**Homo sapiens PAFAH1B3, Platelet-activating factor acetylhydrolase IB subunit alpha1 [Q15102] (entries 1 to 258 of 1035)**

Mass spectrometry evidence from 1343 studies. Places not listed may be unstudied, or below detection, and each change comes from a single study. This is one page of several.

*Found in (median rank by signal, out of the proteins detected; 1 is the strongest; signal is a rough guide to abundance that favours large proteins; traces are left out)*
cortical plate: rank 27 of 2600 (1 study)
stem cell-derived islets: rank 70 of 4700 (1 study)
iPSC-derived dopaminergic neurons: rank 130 of 8800 (1 study)
iPSC-derived midbrain dopaminergic neurons: rank 120 of 6800 (2 studies, 95 to 150)
striatum: rank 45 of 840 (1 study)
induced neurons: rank 120 of 5900 (5 studies, 37 to 140)
subplate: rank 50 of 830 (1 study)
lateral ganglionic eminence: rank 54 of 770 (1 study)
medulloblastoma tumor: rank 180 of 8300 (1 study)
telencephalic organoids: rank 150 of 5900 (1 study)
pluripotent stem cell-derived neurons: rank 130 of 4100 (1 study)
NBL-S cells: rank 130 of 3900 (1 study)
jejunal enteroids: rank 170 of 6700 (1 study)
neural stem cells: rank 190 of 8400 (2 studies, 86 to 300)
cortical neurons: rank 100 of 2200 (1 study)
ventricular zone: rank 110 of 2600 (1 study)
neurons: rank 180 of 5800 (1 study)
brain organoids (Homo sapiens with Oropouche virus): rank 170 of 5200 (1 study)
dorsal subventricular zone: rank 66 of 770 (1 study)
cerebellar white matter: rank 72 of 890 (1 study)
medial ganglionic eminence: rank 67 of 760 (1 study)
medulloblastoma: rank 220 of 7700 (2 studies, 170 to 260)
MFM223 and MDA-MB-231 cells: rank 210 of 6900 (1 study)
iPSC-derived neural stem cells (Homo sapiens with Dengue virus): rank 100 of 1500 (1 study)
double-positive cells: rank 200 of 5800 (1 study)
HCT-15 cells: rank 210 of 5900 (2 studies, 59 to 350)
IGROV1 cells: rank 190 of 5200 (1 study)
iPSC-derived neurons: rank 220 of 6600 (5 studies, 91 to 830)
iPSC-derived neural stem cells (Homo sapiens with Zika virus): rank 110 of 1500 (1 study)
MAST109 cells: rank 270 of 8700 (1 study)
CaOV3 cells: rank 220 of 5000 (1 study)
NLF cells: rank 190 of 3600 (1 study)
SK-HEP-1 cells: rank 190 of 3600 (1 study)
patient-derived tumoroids: rank 260 of 6600 (1 study)
H441 cells: rank 300 of 7700 (2 studies, 190 to 400)
hESC-derived organoids: rank 300 of 7200 (1 study)
skin tumor: rank 290 of 6500 (1 study)
KCNR cells: rank 360 of 8700 (1 study)
A2780 cells: rank 300 of 6100 (4 studies, 180 to 340)
MDA-MB-415 cells: rank 250 of 4000 (1 study)
neural progenitor cells: rank 300 of 5700 (5 studies, 260 to 1000)
spinal cord: rank 120 of 820 (1 study)
iPSC-derived podocytes: rank 240 of 3400 (1 study)
C3A cells: rank 240 of 3400 (1 study)
Mast97 cells: rank 390 of 8700 (1 study)
AGS cells: rank 300 of 5300 (3 studies, 230 to 410)
differentiated neurons: rank 240 of 3200 (1 study)
Merkel cell carcinoma xenograft tumor (Homo sapiens with Mus musculus): rank 450 of 11000 (1 study)
intervertebral disc: rank 160 of 1400 (1 study)
teratoma: rank 260 of 3400 (1 study)
WaGa cells (Homo sapiens with Merkel cell polyomavirus): rank 280 of 4200 (1 study)
lymphoma cell lines: rank 420 of 9100 (1 study)
OV81.2 cells: rank 380 of 7200 (1 study)
pancreatic stellate cells: rank 290 of 4200 (1 study)
prostate tumor orthograft (Homo sapiens with Mus musculus): rank 250 of 3000 (1 study)
KURAMOCHI cells: rank 320 of 5100 (1 study)
trophectoderm stem cells: rank 260 of 3000 (1 study)
Flp-In 293 cells: rank 420 of 7700 (1 study)
IMR-90 cells: rank 410 of 7500 (1 study)
PeTa cells: rank 300 of 3700 (1 study)
neuroepithelial stem cells: rank 280 of 3200 (1 study)
LS180 cells: rank 520 of 11000 (1 study)
iPSC-derived neural stem cells: rank 190 of 1500 (1 study)
diffuse intrinsic pontine glioma cells: rank 260 of 2600 (1 study)
22Rv1 cells: rank 360 of 5100 (9 studies, middle half 300 to 760)
HEK293 Flp-In cells: rank 470 of 8400 (1 study)
cerebral organoids: rank 380 of 5400 (9 studies, middle half 290 to 560)
patient-derived glioblastoma cells: rank 340 of 4100 (1 study)
brainstem organoids: rank 290 of 3000 (1 study)
lung adenocarcinoma cells: rank 400 of 5600 (3 studies, 130 to 1800)
Ewing sarcoma cells: rank 460 of 7300 (1 study)
EBC-1 cells: rank 390 of 5000 (2 studies, 220 to 560)
QBI-293 cells: rank 460 of 7000 (1 study)
SEM cells: rank 500 of 8100 (1 study)
2-cell embryo: rank 440 of 6100 (1 study)
cortical organoids: rank 390 of 4800 (5 studies, 170 to 1200)
germinal vesicle oocytes: rank 440 of 6000 (1 study)
JeKo-1 cells: rank 430 of 5500 (1 study)
MKL-1 cells (Homo sapiens with Merkel cell polyomavirus): rank 360 of 3900 (1 study)
vertebra bone marrow: rank 440 of 5400 (1 study)
OVSAHO cells: rank 430 of 5000 (1 study)
H1299 cells: rank 520 of 7300 (3 studies, 110 to 1200)
jejunal mucosa: rank 490 of 6400 (1 study)
DU145 cells: rank 490 of 6200 (2 studies, 480 to 490)
pancreatic duct-like organoids: rank 450 of 5200 (2 studies, 86 to 800)
NCI-H660 cells: rank 620 of 9500 (1 study)
MOLM-13 cells: rank 490 of 5800 (3 studies, 450 to 790)
HCC38 cells: rank 200 of 960 (1 study)
SK-N-BE(2)-C cells: rank 440 of 4700 (1 study)
neural stem cell spheroids: rank 340 of 2600 (1 study)
LGG275 astrocytoma cells: rank 480 of 5300 (1 study)
red blood cells: rank 140 of 490 (7 studies, 80 to 230)
kidney endothelial cells: rank 610 of 8500 (1 study)
dentate gyrus: rank 460 of 4900 (1 study)
differentiated neural progenitor cells: rank 520 of 5900 (1 study)
brain endothelial cells: rank 620 of 8500 (1 study)
BE(2)-C cells: rank 510 of 5400 (2 studies, 330 to 680)
hTERT RPE-1 cells: rank 580 of 7100 (3 studies, 380 to 2100)
stem cell-derived cardiomyocyte aggregates: rank 440 of 4000 (1 study)
A549 cells (Homo sapiens with Influenza B virus): rank 510 of 5300 (1 study)
Jurkat cells: rank 550 of 6200 (17 studies, middle half 480 to 650)
TT cells: rank 630 of 8100 (1 study)
HMy2.C1R cells: rank 620 of 7700 (1 study)
MD55A3 cells: rank 620 of 7700 (1 study)
skeletal muscle organoids: rank 210 of 920 (1 study)
iPSC-derived midbrain progenitor cells: rank 580 of 6700 (1 study)
NB1 cells: rank 660 of 8300 (2 studies, 430 to 880)
blood outgrowth endothelial cells: rank 660 of 8300 (1 study)
SCaBER cells: rank 540 of 5400 (1 study)
lung endothelial cells: rank 680 of 8500 (1 study)
iPSC-derived myoblasts: rank 560 of 5700 (1 study)
hippocampal graft (Homo sapiens with Mus musculus): rank 660 of 7600 (1 study)
SW620 cells: rank 530 of 5000 (6 studies, 410 to 1300)
OE33 cells: rank 510 of 4600 (2 studies, 470 to 540)
SH-SY5Y cells: rank 630 of 7100 (16 studies, middle half 300 to 1200)
AC16 cells: rank 610 of 6500 (2 studies, 570 to 650)
ReN-derived astrocytes: rank 360 of 2300 (1 study)
HEL92.1.7 cells: rank 580 of 5800 (1 study)
blood: rank 230 of 950 (3 studies, 140 to 360)
frontal lobe: rank 410 of 3000 (1 study)
PLB-985 cells: rank 590 of 5900 (1 study)
1321N1 cells: rank 800 of 11000 (1 study)
EGI-1 cells: rank 590 of 5800 (1 study)
SU-DIPGXIII cells: rank 400 of 2600 (1 study)
H9 embryonic stem cells: rank 530 of 4600 (1 study)
temporal cortex: rank 550 of 4800 (2 studies, 530 to 570)
LUHMES cells: rank 550 of 4700 (2 studies, 380 to 720)
MDA-MB-468 cells: rank 600 of 5600 (5 studies, 480 to 1200)
ovarian tumor: rank 690 of 7300 (3 studies, 520 to 1300)
SK-MEL-147 cells: rank 720 of 8000 (1 study)
LP-1 cells: rank 730 of 8100 (1 study)
KG-1 cells: rank 630 of 6000 (1 study)
SW48 cells: rank 470 of 3400 (1 study)
LOUCY cells: rank 490 of 3600 (1 study)
perirhinal cortex: rank 580 of 4900 (1 study)
KG-1a cells: rank 640 of 6000 (1 study)
KARPAS-45 cells: rank 480 of 3400 (1 study)
astrocytes: rank 530 of 4000 (3 studies, 460 to 3000)
BEAS-2B cells: rank 600 of 5100 (2 studies, 370 to 830)
BLM cells: rank 740 of 7700 (1 study)
COR-L24 cells: rank 780 of 8500 (1 study)
iPSC-derived cardiac cells: rank 700 of 6800 (1 study)
glioblastoma tumor: rank 480 of 3100 (1 study)
mobilized peripheral blood CD34+ cells: rank 780 of 8300 (1 study)
reticulocytes: rank 300 of 1200 (1 study)
EA.hy926 cells: rank 770 of 7900 (2 studies, 540 to 1000)
MV4-11 cells: rank 690 of 6300 (6 studies, 380 to 1400)
CD34+ hematopoietic stem/progenitor cells: rank 730 of 7000 (1 study)
LX-2 cells: rank 750 of 7300 (2 studies, 660 to 840)
cultured cancer cells: rank 800 of 8300 (1 study)
liver endothelial cells: rank 810 of 8400 (1 study)
HEL cells: rank 660 of 5500 (1 study)
ME-1 cells: rank 680 of 5800 (1 study)
T-ALL cells: rank 630 of 4800 (2 studies, 220 to 1000)
U-87 MG cells: rank 650 of 5200 (4 studies, 550 to 1200)
cerebellum: rank 550 of 3700 (5 studies, 250 to 610)
aortic endothelial cells: rank 840 of 8600 (1 study)
SET-2 cells: rank 700 of 5900 (1 study)
BxPC-3 cells: rank 520 of 3300 (3 studies, 520 to 950)
NCI-H2030 cells: rank 690 of 5600 (2 studies, 640 to 730)
LS174T cells: rank 630 of 4700 (2 studies, 520 to 740)
A549-ACE2 cells (Homo sapiens with Severe acute respiratory syndrome-related coronavirus): rank 690 of 5700 (1 study)
cardiac organoids: rank 670 of 5200 (2 studies, 360 to 970)
rectal cancer: rank 580 of 4000 (1 study)
A549 cells: rank 730 of 6200 (29 studies, middle half 520 to 1400)
lentoid bodies: rank 860 of 8700 (1 study)
HT-29 cells: rank 790 of 7100 (6 studies, 240 to 2300)
IMR-32 cells: rank 530 of 3200 (1 study)
mammary xenograft tumor (Homo sapiens with Mus musculus): rank 840 of 8100 (1 study)
differentiated SH-SY5Y cells: rank 340 of 1300 (1 study)
iPSC-derived neural cells: rank 860 of 8300 (1 study)
myotubes: rank 560 of 3500 (2 studies, 190 to 920)
ERα-CALUX cells: rank 650 of 4700 (1 study)
MCF-7 cells: rank 650 of 4600 (33 studies, middle half 480 to 1200)
143B cells: rank 650 of 4500 (1 study)
HPB-ALL cells: rank 550 of 3200 (1 study)
HSB-2 cells: rank 560 of 3300 (1 study)
induced pluripotent stem cells: rank 810 of 7000 (18 studies, middle half 590 to 1000)
Kasumi-1 cells: rank 660 of 4500 (3 studies, 640 to 1100)
DLD-1 cells: rank 640 of 4200 (8 studies, middle half 540 to 850)
substantia nigra: rank 560 of 3200 (4 studies, 220 to 730)
SW480 cells: rank 790 of 6500 (9 studies, middle half 710 to 900)
LM3 cells: rank 720 of 5300 (1 study)
MM6 cells: rank 760 of 5900 (1 study)
pelvis bone marrow: rank 740 of 5500 (1 study)
metastatic tumor: rank 450 of 2100 (1 study)
MEG-01 cells: rank 860 of 7300 (2 studies, 300 to 1400)
A375R cells: rank 760 of 5600 (1 study)
Panc-1 cells: rank 760 of 5600 (8 studies, middle half 620 to 1000)
PL-21 cells: rank 770 of 5700 (1 study)
kidney organoids: rank 630 of 3800 (2 studies, 390 to 870)
stem cell-derived cerebral organoids: rank 760 of 5600 (1 study)
UT-7 cells: rank 780 of 5900 (1 study)
SK-BR-3 cells: rank 770 of 5600 (3 studies, 760 to 1500)
adipose tissue mast cells: rank 560 of 3000 (1 study)
NIH:OVCAR-3 cells: rank 720 of 4900 (1 study)
SK-N-SH cells (Homo sapiens with Japanese encephalitis virus): rank 580 of 3200 (1 study)
cultured adipocytes: rank 800 of 6000 (1 study)
choroid plexus organoids: rank 820 of 6300 (1 study)
skin mast cells: rank 560 of 2900 (1 study)
T-REx-293 cells: rank 880 of 7100 (2 studies, 550 to 1200)
endometrium: rank 660 of 4000 (1 study)
thyroid gland: rank 660 of 4000 (3 studies, 200 to 960)
pancreatic cancer cell lines: rank 620 of 3500 (1 study)
RD cells: rank 930 of 7700 (2 studies, 420 to 1400)
cardiac endothelial cells: rank 970 of 8400 (1 study)
glioma stem cells: rank 890 of 7000 (3 studies, 270 to 1300)
LNCaP cells: rank 750 of 5000 (8 studies, middle half 440 to 1000)
SKM-1 cells: rank 830 of 6000 (1 study)
HL-60 cells: rank 800 of 5500 (4 studies, 390 to 1900)
organotypic epidermis: rank 880 of 6700 (1 study)
ChiPS4 cells: rank 670 of 3900 (1 study)
P12-ICHIKAWA cells: rank 620 of 3300 (1 study)
ALL-SIL cells: rank 620 of 3300 (1 study)
nasal epithelium ALI culture: rank 710 of 4300 (1 study)
HCCLM3 cells: rank 830 of 5800 (1 study)
B-ALL cells: rank 460 of 1800 (1 study)
OVCAR-8 cells: rank 850 of 6000 (3 studies, 610 to 2600)
H1688 cells: rank 510 of 2200 (1 study)
BeWo b30 cells: rank 700 of 4000 (1 study)
skull bone marrow: rank 730 of 4300 (1 study)
sperm: rank 710 of 4000 (7 studies, 240 to 1300)
bone marrow reticulocytes: rank 460 of 1700 (1 study)
SK-N-SH cells (Homo sapiens with West Nile virus): rank 640 of 3200 (1 study)
SK-N-SH cells: rank 650 of 3300 (1 study)
SK-N-BE(2) cells (Homo sapiens with Human alphaherpesvirus 3): rank 840 of 5600 (1 study)
VCaP cells: rank 890 of 6300 (2 studies, 840 to 940)
HEK293A cells: rank 750 of 4400 (1 study)
skull: rank 730 of 4200 (2 studies, 470 to 1000)
gingival crevicular fluid (Homo sapiens with microbial community): rank 560 of 2500 (1 study)
EOL-1 cells: rank 870 of 5900 (1 study)
limbal epithelial stem cells: rank 730 of 4100 (1 study)
intervertebral disc (Homo sapiens with Mycobacterium tuberculosis): rank 420 of 1400 (1 study)
NT2-D1 cells: rank 790 of 4800 (1 study)
nasal epithelium ALI culture (Homo sapiens with Severe acute respiratory syndrome coronavirus 2): rank 750 of 4300 (1 study)
Caco-2 cells: rank 800 of 4900 (6 studies, 370 to 1400)
cerebral cortex: rank 770 of 4600 (6 studies, 66 to 1700)
high-grade glioma: rank 670 of 3500 (2 studies, 220 to 1100)
CCRF-CEM cells: rank 690 of 3600 (1 study)
A549 cells (Homo sapiens with Human adenovirus C serotype 5): rank 860 of 5600 (1 study)
trigeminal ganglion: rank 550 of 2300 (1 study)
SUP-T1 cells: rank 600 of 2700 (2 studies, 510 to 680)
Mono-Mac-6 cells: rank 890 of 6000 (1 study)
liver metastasis: rank 960 of 7000 (1 study)
CA1 region of hippocampus: rank 840 of 5300 (1 study)
neuroblastoma cells: rank 600 of 2700 (2 studies, 350 to 860)
SW1463 cells: rank 1100 of 8600 (1 study)
bronchial epithelial cells (Homo sapiens with Severe acute respiratory syndrome-related coronavirus): rank 860 of 5400 (1 study)
middle temporal gyrus: rank 660 of 3200 (1 study)
colorectal adenoma: rank 840 of 5200 (2 studies, 690 to 990)
VL-17A cells: rank 920 of 6100 (1 study)
pancreatic β-like cell spheroids: rank 570 of 2400 (1 study)
A549-ACE2 cells: rank 890 of 5700 (3 studies, 660 to 2600)
bronchial epithelial cells (Homo sapiens with Severe acute respiratory syndrome coronavirus 2): rank 860 of 5400 (1 study)
glioblastoma stem cells: rank 690 of 3400 (1 study)
DAOY cells: rank 910 of 5900 (2 studies, 850 to 980)
A549-ACE2 cells (Homo sapiens with Severe acute respiratory syndrome coronavirus 2): rank 900 of 5700 (3 studies, 690 to 2400)
ACH-3P cells: rank 600 of 2600 (1 study)